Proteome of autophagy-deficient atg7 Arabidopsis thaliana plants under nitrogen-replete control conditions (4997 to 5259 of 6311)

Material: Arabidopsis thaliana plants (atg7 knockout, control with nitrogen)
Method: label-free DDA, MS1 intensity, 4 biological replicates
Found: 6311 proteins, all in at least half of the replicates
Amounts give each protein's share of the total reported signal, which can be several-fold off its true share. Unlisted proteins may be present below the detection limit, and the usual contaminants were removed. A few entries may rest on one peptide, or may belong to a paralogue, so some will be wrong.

Ankyrin repeat domain-containing protein EMB506, chloroplastic (EMB506) [Q9SQK3]: 1.9 ppm; DNA-directed RNA polymerase II subunit 7 (NRPB7) [P38421]: 1.9 ppm; Ribosome biogenesis regulatory protein homolog (At2g37990) [Q9SH88]: 1.9 ppm; Peptidase A1 domain-containing protein (At1g66180) [AT1G66180]: 1.9 ppm; Sister chromatid cohesion protein PDS5 homolog E (PDS5E) [Q9S9P0]: 1.9 ppm; Shikimate kinase 1, chloroplastic (SK1) [Q9SJ05]: 1.9 ppm; (thale cress) hypothetical protein (At2g39725) [AT2G39725]: 1.9 ppm; P-loop containing nucleoside triphosphate hydrolases superfamily protein (At1g50140) [AT1G50140]: 1.9 ppm; tRNA (guanine(37)-N(1))-methyltransferase 2 (At4g27340) [Q6NQ64]: 1.9 ppm; Alpha-mannosidase 2 (GMII) [Q9LFR0]: 1.9 ppm; Glucan endo-1,3-beta-glucosidase 7 (At4g34480) [Q9M069]: 1.9 ppm; Uncharacterized protein At2g37160 (At2g37160) [AT2G37160]: 1.9 ppm; ELKS/Rab6-interacting/CAST family protein (At4g02880) [AT4G02880]: 1.9 ppm; Transcription factor PIF1 (PIF1) [Q8GZM7]: 1.9 ppm; Late embryogenesis abundant protein M17 (M17) [Q9S7S3]: 1.9 ppm; tRNA methyltransferase 4e (AT3G13180.1): 1.9 ppm; AIG2-like protein D (AIG2LD) [A8MRP2]: 1.9 ppm; Nodulin homeobox (NDX) [F4JI44]: 1.9 ppm; Uncharacterized protein At2g42950 (At2g42950) [AT2G42950]: 1.9 ppm; nuclear Dbf2-related 8 (At5g09890) [AT5G09890]: 1.9 ppm; Acyl-acyl carrier protein thioesterase ATL3, chloroplastic (ALT3) [Q8W583]: 1.9 ppm; GDSL esterase/lipase At3g05180 (At3g05180) [Q9MAA1]: 1.9 ppm; Uncharacterized protein (At1g36320) [AT1G36320]: 1.9 ppm; Chaperonin 60 subunit beta 4, chloroplastic (CPN60B4) [Q9C667]: 1.9 ppm; ABC transporter C family member 1 (ABCC1) [Q9C8G9]: 1.9 ppm; (thale cress) hypothetical protein (At1g19000) [AT1G19000]: 1.9 ppm; Mannosyl-oligosaccharide glucosidase GCS1 (GCS1) [F4HTM3]: 1.9 ppm.
(thale cress) hypothetical protein (At3g09580) [AT3G09580]: 1.9 ppm; Metal-dependent protein hydrolase (At3g49320) [AT3G49320]: 1.9 ppm; Pentatricopeptide repeat-containing protein At1g79540 (At1g79540) [Q9SAJ5]: 1.9 ppm; Beta-adaptin-like protein C (BETAC-AD) [O81742]: 1.9 ppm; (thale cress) hypothetical protein (At3g62920) [AT3G62920]: 1.9 ppm; AT5G46190.2: 1.9 ppm; Stress up-regulated Nod 19 protein (At5g61820) [AT5G61820]: 1.9 ppm; Protein CASP (CASP) [Q9LS42]: 1.9 ppm; HXXXD-type acyl-transferase family protein (At3g50300) [AT3G50300]: 1.9 ppm; EMBRYO DEFECTIVE 260, EMBRYO DEFECTIVE 2421 (AT1G24340.1): 1.9 ppm; Peroxidase 54 (PER54) [Q9FG34]: 1.9 ppm; Late embryogenesis abundant protein 29 (LEA29) [Q9LW12]: 1.9 ppm; Protein EXORDIUM (EXO) [Q9ZPE7]: 1.9 ppm; Tropomyosin (At5g64180) [AT5G64180]: 1.8 ppm; Zinc-binding dehydrogenase family protein (At1g26320) [AT1G26320]: 1.8 ppm, detected in 3 of 4; ABC transporter G family member 11 (ABCG11) [Q8RXN0]: 1.8 ppm; Cellulose synthase A catalytic subunit 6 [UDP-forming] (CESA6) [Q94JQ6]: 1.8 ppm; UDP-glycosyltransferase 72E1 (UGT72E1) [Q94A84]: 1.8 ppm; modified transport to the vacuole 8, ADP-ribosylation factor like 5, ADP-ribosylation factor C1 (AT3G22950.2): 1.8 ppm; Cf-5 disease resistance protein-like (At5g61240) [AT5G61240]: 1.8 ppm; Peroxidase 47 (PER47) [Q9SZB9]: 1.8 ppm; Protein CONTINUOUS VASCULAR RING 1 (COV1) [F4IUE7]: 1.8 ppm; Telomerase reverse transcriptase (TERT) [Q9SPU7]: 1.8 ppm; Signal peptide peptidase-like 3 (SPPL3) [Q4V3B8]: 1.8 ppm; Peroxynitrite isomerase Rv2717c (At1g79260) [O64527]: 1.8 ppm; Protein NUCLEOLAR FACTOR 1 (NOF1) [Q8H1E7]: 1.8 ppm; Probable pre-mRNA-splicing factor ATP-dependent RNA helicase DEAH3 (At2g47250) [O22899]: 1.8 ppm.
Phosphoribosylglycinamide formyltransferase, chloroplastic (PUR3) [P52422]: 1.8 ppm; BYPASS 2 (At2g46080) [AT2G46080]: 1.8 ppm; Arginyl-tRNA--protein transferase 1 (ATE1) [Q9ZT48]: 1.8 ppm; Lysophospholipid acyltransferase LPEAT1 (LPEAT1) [Q8L7R3]: 1.8 ppm; (thale cress) hypothetical protein (At5g14710) [AT5G14710]: 1.8 ppm; Delta-1-pyrroline-5-carboxylate synthase A (P5CSA) [P54887]: 1.8 ppm; putative type 1 membrane protein (AT3G24160.1): 1.8 ppm; Uncharacterized protein At5g14240 (At5g14240) [AT5G14240]: 1.8 ppm; Ras-related protein RABA1f (RABA1F) [Q9FJH0]: 1.8 ppm; NADPH-dependent aldehyde reductase 2, chloroplastic (ChlADR2) [Q9SQR2]: 1.8 ppm; DEAD-box ATP-dependent RNA helicase 21 (RH21) [P93008]: 1.8 ppm; Myosin-5 (XI-1) [Q39160]: 1.8 ppm; Protein RST1 (RST1) [Q7XZF5]: 1.8 ppm; UDP-glycosyltransferase 79B9 (UGT79B9) [Q9FN28]: 1.8 ppm; Cytochrome c oxidase subunit 1 (COX1) [P60620]: 1.8 ppm; INVOLVED IN rRNA PROCESSING 1 (At3g07170) [AT3G07170]: 1.8 ppm; Protein NUCLEOLAR COMPLEX ASSOCIATED 4 (NOC4) [F4IMH3]: 1.8 ppm; Pre-mRNA-processing protein 40A (PRP40A) [B6EUA9]: 1.8 ppm; AT3G49990.1: 1.8 ppm; Cytochrome b5 domain-containing protein RLF (RLF) [Q9LXD1]: 1.8 ppm; NAD(P)-binding Rossmann-fold superfamily protein (At3g03350) [AT3G03350]: 1.8 ppm; Uncharacterized protein At1g15410 (At1g15410) [AT1G15410]: 1.8 ppm; Probable disease resistance protein At5g66910 (At5g66910) [Q9FKZ0]: 1.8 ppm; F-actin-capping protein subunit alpha (At3g05520) [O82631]: 1.8 ppm; DDRGK domain-containing protein 1 (At4g27120) [Q94C53]: 1.7 ppm, detected in 3 of 4; U4/U6 small nuclear ribonucleoprotein Prp31 homolog (PRP31) [Q8RXN6]: 1.7 ppm, detected in 3 of 4; Protein PEROXIN-4 (PEX4) [Q8LGF7]: 1.7 ppm.
Hydroxyproline O-arabinosyltransferase 1 (HPAT1) [Q8W4E6]: 1.7 ppm; DDB1- and CUL4-associated factor 13 (At4g28450) [AT4G28450]: 1.7 ppm; Serine/threonine-protein kinase SRK2I (SRK2I) [Q39193]: 1.7 ppm; RAP domain-containing protein, chloroplastic (RAP) [Q8VZE7]: 1.7 ppm; Probable cysteine protease RDL5 (RDL5) [Q9SUS9]: 1.7 ppm; Uncharacterized protein (At4g37020) [AT4G37020]: 1.7 ppm, detected in 3 of 4; DUF4057 domain-containing protein (At4g39860) [AT4G39860]: 1.7 ppm; (thale cress) hypothetical protein (At3g20680) [AT3G20680]: 1.7 ppm; Double-stranded RNA-binding protein 4 (DBR4) [Q8H1D4]: 1.7 ppm, detected in 3 of 4; (thale cress) hypothetical protein (At5g53310) [AT5G53310]: 1.7 ppm; Berberine bridge enzyme-like 8 (At1g30700) [Q9SA85]: 1.7 ppm; Choline transporter protein 1 (CHER1) [Q94AN2]: 1.7 ppm; Peptide methionine sulfoxide reductase B9 (MSRB9) [Q84JT6]: 1.7 ppm; Homeodomain-like superfamily protein (At4g03250) [AT4G03250]: 1.7 ppm; Probable aldo-keto reductase 3 (At1g60690) [O22707]: 1.7 ppm; DNA repair protein recA homolog 1, chloroplastic (RECA) [Q39199]: 1.7 ppm; FHA domain-containing protein (At5g38840) [AT5G38840]: 1.7 ppm; Nudix hydrolase 11 (NUDT11) [Q8LET2]: 1.7 ppm; Cytochrome P450 89A2 (CYP89A2) [Q42602]: 1.7 ppm; Indole glucosinolate O-methyltransferase 2 (IGMT2) [Q9LPU7]: 1.7 ppm; Sister-chromatid cohesion protein 3 (SCC3) [O82265]: 1.7 ppm; Phosphatidyl-N-methylethanolamine N-methyltransferase (PLMT) [Q9SAH5]: 1.7 ppm; Peroxidase 50 (PER50) [Q43731]: 1.7 ppm; Oxysterol-binding protein-related protein 3A (ORP3A) [Q9LZM1]: 1.7 ppm, detected in 3 of 4; HEAT INDUCIBLE LIPASE1 (At4g13550) [AT4G13550]: 1.7 ppm; HAT transposon superfamily (At3g22220) [AT3G22220]: 1.7 ppm; RNA-binding KH domain-containing protein PEPPER (PEP) [Q9SZH4]: 1.7 ppm.
Pentatricopeptide repeat-containing protein At5g42310, chloroplastic (CRP1) [Q8L844]: 1.7 ppm; Aquaporin SIP1-1 (SIP1-1) [Q9M8W5]: 1.7 ppm; AT3G08600.1: 1.7 ppm; Peroxisomal membrane 22 kDa (Mpv17/PMP22) family protein (At5g19750) [AT5G19750]: 1.7 ppm; ADP-glucose phosphorylase (At5g18200) [Q9FK51]: 1.7 ppm; Beta-glucosidase 8 (BGLU8) [Q67XN2]: 1.7 ppm; Glyoxalase I-Like (At5g57040) [AT5G57040]: 1.7 ppm, detected in 2 of 4; Methylesterase 9 (MES9) [O23171]: 1.7 ppm; Hyperosmolality-gated Ca2+ permeable channel 1.1 (OSCA1) [Q9XEA1]: 1.7 ppm, detected in 3 of 4; Heat stress transcription factor A-1a (HSFA1A) [P41151]: 1.7 ppm, detected in 2 of 4; Syntaxin-43 (SYP43) [Q9SUJ1]: 1.7 ppm; Protein CTR9 homolog (VIP6) [B5X0I6]: 1.7 ppm; tRNAse Z TRZ4, mitochondrial (TRZ4) [F4J1H7]: 1.7 ppm, detected in 3 of 4; Peroxidase 16 (PER16) [Q96518]: 1.7 ppm; Transducin family protein (At4g03020) [AT4G03020]: 1.7 ppm; Outer envelope protein 61 (OEP61) [B7ZWR6]: 1.7 ppm; Root phototropism protein 2 (RPT2) [Q682S0]: 1.7 ppm; ABC transporter A family member 7 (ABCA7) [Q9STT5]: 1.7 ppm; Mitochondrial fission 1 protein B (FIS1B) [Q94CK3]: 1.7 ppm; Ubiquitin carboxyl-terminal hydrolase 24 (UBP24) [Q9FPS3]: 1.7 ppm; AT1G76460 protein (At1g76460) [AT1G76460]: 1.7 ppm; EXINE FORMATION DEFECTIVE (AT3G54150.1): 1.7 ppm; Glutathione S-transferase L1 (GSTL1) [Q6NLB0]: 1.7 ppm; Probable LRR receptor-like serine/threonine-protein kinase At1g53430 (At1g53430) [C0LGG8]: 1.7 ppm; Jacalin-related lectin 44 (JAL44) [Q9FFW6]: 1.7 ppm, detected in 3 of 4; Aladin (AAAS) [Q8GWR1]: 1.7 ppm; nuclear factor Y, subunit C11 (AT3G12480.1): 1.7 ppm.
ATP-dependent DNA helicase homolog RECG1, chloroplastic/mitochondrial (RECG1) [F4INA9]: 1.7 ppm; Tropinone reductase homolog At2g29290 (At2g29290) [Q9ZW13]: 1.7 ppm; FAD/NAD(P)-binding oxidoreductase family protein (At3g44190) [AT3G44190]: 1.7 ppm, detected in 3 of 4; Rhomboid-like protein 18 (RBL18) [Q8RXQ2]: 1.6 ppm; (thale cress) hypothetical protein (At1g14950) [AT1G14950]: 1.6 ppm; At2g21860/F7D8.18 (At2g21860) [AT2G21860]: 1.6 ppm; BTB/POZ domain-containing protein POB1 (POB1) [Q9FPW6]: 1.6 ppm; Brefeldin A-inhibited guanine nucleotide-exchange protein 1 (BIG1) [F4JSZ5]: 1.6 ppm; Mini-chromosome maintenance complex-binding protein (ETG1) [Q501D5]: 1.6 ppm; ARM repeat superfamily protein (At1g26170) [AT1G26170]: 1.6 ppm; Zinc finger CCCH domain-containing protein 33 (ZFN1) [Q8GXX7]: 1.6 ppm; Probable ubiquitin-like-specific protease 2B (ULP2B) [Q8L7S0]: 1.6 ppm; embryo defective 1441 (At5g49930) [AT5G49930]: 1.6 ppm; Maturase K (matK) [P56784]: 1.6 ppm; Prefoldin chaperone subunit family protein (At1g03760) [AT1G03760]: 1.6 ppm; Histone-binding protein MSI1 (MSI1) [O22467]: 1.6 ppm; Peroxidase 53 (PER53) [Q42578]: 1.6 ppm; Callose synthase 9 (CALS9) [Q9SFU6]: 1.6 ppm; At3g13230 (At3g13230) [AT3G13230]: 1.6 ppm; Cyclin-A3-4 (CYCA3-4) [Q3ECW2]: 1.6 ppm, detected in 3 of 4; Non-specific phospholipase C3 (NPC3) [Q9SRQ6]: 1.6 ppm; KH domain-containing protein At2g38610 (At2g38610) [Q9ZVI3]: 1.6 ppm; Vacuolar cation/proton exchanger 1 (CAX1) [Q39253]: 1.6 ppm; Thioredoxin-like protein CXXS1 (CXXS1) [Q8LDI5]: 1.6 ppm; GDSL esterase/lipase APG (APG) [Q9LU14]: 1.6 ppm; Protein SPIRRIG (SPI) [F4HZB2]: 1.6 ppm; PRA1 family protein A1 (PRA1A1) [Q9LZM7]: 1.6 ppm.
NEDD8-activating enzyme E1 regulatory subunit AXL (AXL1) [Q9ZV69]: 1.6 ppm; Pectin acetylesterase 7 (PAE7) [Q940J8]: 1.6 ppm; Mannosyl-oligosaccharide 1,2-alpha-mannosidase MNS2 (MNS2) [Q8H116]: 1.6 ppm; HXXXD-type acyl-transferase family protein (At5g02890) [AT5G02890]: 1.6 ppm; At4g18580 (At4g18580) [AT4G18580]: 1.6 ppm; AT3g08780/F17O14_25 (At3g08780) [AT3G08780]: 1.6 ppm; Alpha,alpha-trehalose-phosphate synthase [UDP-forming] 1 (TPS1) [Q9SYM4]: 1.6 ppm; Sugar transporter ERD6 (ERD6) [O04036]: 1.6 ppm; Sucrose transport protein SUC1 (SUC1) [Q39232]: 1.6 ppm; Cytokinin riboside 5'-monophosphate phosphoribohydrolase LOG7 (LOG7) [Q8GW29]: 1.6 ppm; Serine/threonine-protein kinase WNK1 (WNK1) [Q9CAV6]: 1.6 ppm; SPX domain-containing membrane protein At1g63010 (At1g63010) [Q2V4F9]: 1.6 ppm; Pentatricopeptide repeat-containing protein At1g09900 (At1g09900) [Q3EDF8]: 1.6 ppm; Serine/threonine-protein phosphatase PP1 isozyme 4 (TOPP4) [P48484]: 1.6 ppm; Tetratricopeptide repeat (TPR)-like superfamily protein (At1g56440) [AT1G56440]: 1.6 ppm; Polyadenylate-binding protein 1 (PABN1) [Q93VI4]: 1.6 ppm; tRNA pseudouridine(55) synthase (At5g14460) [AT5G14460]: 1.6 ppm; Probable tetraacyldisaccharide 4'-kinase, mitochondrial (LPXK) [Q8LEA0]: 1.6 ppm, detected in 3 of 4; Flotillin-like protein 1 (FLOT1) [Q501E6]: 1.6 ppm, detected in 3 of 4; Water stress and hypersensitive response domain-containing protein (At3g44380) [AT3G44380]: 1.6 ppm; ENHANCED SILENCING PHENOTYPE 4 (AT5G01400.1): 1.6 ppm; RNA-binding ASCH domain protein (At2g43465) [AT2G43465]: 1.6 ppm; FtsH5 Interacting Protein (At5g02160) [AT5G02160]: 1.6 ppm; Nucleotidylyl transferase superfamily protein (At3g27610) [AT3G27610]: 1.6 ppm; Marneral synthase (MRN1) [Q9FJV8]: 1.6 ppm; Uncharacterized protein (At5g65960) [AT5G65960]: 1.6 ppm; Vacuolar protein sorting-associated protein 2 homolog 1 (VPS2.1) [Q9SKI2]: 1.6 ppm.
SNAP25 homologous protein SNAP33 (SNAP33) [Q9S7P9]: 1.5 ppm; Hydroxymethylglutaryl-CoA lyase, mitochondrial (HMGCL) [O81027]: 1.5 ppm; Protein TONNEAU 1a (TON1A) [Q9FQ25]: 1.5 ppm; Pectinesterase inhibitor 7 (PMEI7) [Q9SB37]: 1.5 ppm; PHD finger protein ALFIN-LIKE 4 (AL4) [O81488]: 1.5 ppm; U1 small nuclear ribonucleoprotein C (At4g03120) [Q56XE4]: 1.5 ppm, detected in 3 of 4; AT1G24881.1: 1.5 ppm; AT4G36420.1: 1.5 ppm; Probable beta-1,4-xylosyltransferase IRX10L (IRX10L) [Q940Q8]: 1.5 ppm; CAAX prenyl protease 1 homolog (FACE1) [Q8RX88]: 1.5 ppm, detected in 3 of 4; Protein BRI1-5 ENHANCED 1 (BEN1) [O22133]: 1.5 ppm, detected in 3 of 4; AT2G27900 protein (At2g27900) [AT2G27900]: 1.5 ppm; WD40 repeat-containing protein HOS15 (HOS15) [Q9FN19]: 1.5 ppm; Small ribosomal subunit protein bS16m/bS16c (RPS16-2) [Q9LTS6]: 1.5 ppm; Autophagy-related protein 13a (ATG13A) [Q9SCK0]: 1.5 ppm; Beta-galactosidase 3 (BGAL3) [Q9SCV9]: 1.5 ppm; Polyketide cyclase / dehydrase and lipid transport protein (At4g01650) [AT4G01650]: 1.5 ppm; Exosome complex exonuclease RRP46 homolog (RRP46) [Q9LX74]: 1.5 ppm; Lipid phosphate phosphatase gamma (LPPG) [Q6NLA5]: 1.5 ppm; Peroxisome biogenesis protein 19-2 (PEX19-2) [Q94EI3]: 1.5 ppm; Zinc finger CCCH domain-containing protein 36 (At3g12130) [Q9C7C3]: 1.5 ppm; UDP-glycosyltransferase 86A2 (UGT86A2) [Q9ZUV0]: 1.5 ppm; Plant basic secretory protein (BSP) family protein (At2g15220) [AT2G15220]: 1.5 ppm; eukaryotic translation initiation factor 3B-2, EUKARYOTIC TRANSLATION INITIATION FACTOR 3B (AT5G25780.1): 1.5 ppm; tRNA (guanine(37)-N(1))-methyltransferase 1 (At3g56120) [Q93YU6]: 1.5 ppm; Protein FLOWERING LOCUS D (FLD) [Q9CAE3]: 1.5 ppm; U-box domain-containing protein 41 (PUB41) [Q0WUF6]: 1.5 ppm.
Syntaxin-51 (SYP51) [Q9SA23]: 1.5 ppm; MAG2-interacting protein 2 (MIP2) [Q9FIN7]: 1.5 ppm; AT1G18680.1: 1.5 ppm; SH3 domain-containing protein 3 (SH3P3) [Q8L7W0]: 1.5 ppm; Zinc-binding dehydrogenase family protein (At1g65560) [AT1G65560]: 1.5 ppm; Equilibrative nucleotide transporter 1 (ENT1) [Q8VXY7]: 1.5 ppm; Serine carboxypeptidase-like 51 (SCPL51) [Q67Y83]: 1.5 ppm; Phosphoinositide phosphatase SAC6 (SAC6) [Q7X911]: 1.5 ppm; Uncharacterized protein (At3g25719) [AT3G25719]: 1.5 ppm; Bifunctional UDP-glucose 4-epimerase and UDP-xylose 4-epimerase 3 (UGE3) [Q8LDN8]: 1.5 ppm; Calmodulin-binding transcription activator 2 (CAMTA2) [Q6NPP4]: 1.5 ppm; BRISC and BRCA1-A complex member 1 (At4g32960) [AT4G32960]: 1.5 ppm; Ribonuclease E/G-like protein, chloroplastic (RNE) [F4IV66]: 1.5 ppm; AT4G14000.1: 1.5 ppm; Mitochondrial metalloendopeptidase OMA1 (OMA1) [Q9FLI5]: 1.5 ppm; Sugar transport protein 1 (STP1) [P23586]: 1.5 ppm; Small ribosomal subunit protein mS41 SAM domain-containing protein (At3g05810) [AT3G05810]: 1.5 ppm; Chaperone protein dnaJ 15 (ATJ15) [Q9ZSY2]: 1.5 ppm; 2-(3-amino-3-carboxypropyl)histidine synthase subunit 2 (At3g59630) [AT3G59630]: 1.5 ppm; Amino-terminal region of chorein (At3g20720) [AT3G20720]: 1.5 ppm; Boundary of ROP domain4 (AT3G19540.1): 1.5 ppm; Defensin-like protein 1 (PDF2.3) [Q9ZUL7]: 1.5 ppm; cytochrome P450, family 77, subfamily A, polypeptide 5 pseudogene (At3g18270) [AT3G18270]: 1.5 ppm; NAD(P)-binding Rossmann-fold superfamily protein (At4g23420) [AT4G23420]: 1.5 ppm, detected in 3 of 4; AP-3 complex subunit mu (AP3M) [F4I562]: 1.4 ppm; Protein ENHANCED DISEASE RESISTANCE 2 (EDR2) [F4JSE7]: 1.4 ppm; Thiamine phosphate phosphatase-like protein (At4g29530) [Q9SU92]: 1.4 ppm.
Thylakoid ADP,ATP carrier protein, chloroplastic (TAAC) [Q9M024]: 1.4 ppm; BRCT domain-containing protein (At2g26270) [AT2G26270]: 1.4 ppm; At3g55605 (At3g55605) [AT3G55605]: 1.4 ppm; Protease Do-like 5, chloroplastic (DEGP5) [Q9SEL7]: 1.4 ppm; Probable methyltransferase PMT25 (At2g34300) [Q0WT31]: 1.4 ppm, detected in 3 of 4; Disease resistance protein, putative (At1g72910) [AT1G72910]: 1.4 ppm; Endoplasmic reticulum vesicle transporter protein (At1g22200) [AT1G22200]: 1.4 ppm; Large ribosomal subunit protein P2x (RPP2C) [Q9LH85]: 1.4 ppm; acylphosphatase (At5g03370) [AT5G03370]: 1.4 ppm; Gamma-glutamyl hydrolase 1 (GGH1) [Q9SYL6]: 1.4 ppm, detected in 3 of 4; Short and Swollen Root 1 (At5g02130) [AT5G02130]: 1.4 ppm; ISWI chromatin-remodeling complex ATPase CHR11 (CHR11) [Q8RWY3]: 1.4 ppm; Uncharacterized protein (At2g37400) [AT2G37400]: 1.4 ppm; Cytochrome P450 94C1 (CYP94C1) [Q9ZUX1]: 1.4 ppm; Protein SPIRAL1-like 3 (SP1L3) [Q9S7P8]: 1.4 ppm; Dual specificity protein kinase YAK1 homolog (YAK1) [Q8RWH3]: 1.4 ppm; mRNA-decapping enzyme subunit 2 (DCP2) [Q8GW31]: 1.4 ppm; S-adenosyl-L-methionine-dependent methyltransferases superfamily protein (At5g44590) [AT5G44590]: 1.4 ppm; Phosphatidylinositol/phosphatidylcholine transfer protein SFH6 (SFH6) [F4JVA6]: 1.4 ppm; UBP1-associated protein 2B (UBA2B) [O80678]: 1.4 ppm.